Guanine nucleotide-binding protein subunit gamma (GNG10), Bos taurus

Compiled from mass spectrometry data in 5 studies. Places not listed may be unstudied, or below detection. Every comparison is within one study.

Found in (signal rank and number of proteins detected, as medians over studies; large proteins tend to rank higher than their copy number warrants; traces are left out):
anterior pituitary; #2200 of 3800 (1 study)
arcuate nucleus; #2500 of 4300 (1 study)

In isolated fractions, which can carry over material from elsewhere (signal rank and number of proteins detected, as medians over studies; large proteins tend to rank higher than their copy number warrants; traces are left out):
rod outer segments, membranes; #250 of 2900 (1 study)
uterine fluid, extracellular vesicles; #360 of 2100 (1 study)

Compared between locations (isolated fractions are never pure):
outer cortex region 2 vs inner cortex [insoluble fraction of lens cortex fiber cells from bovine lenses]: 4.5× higher (n=4)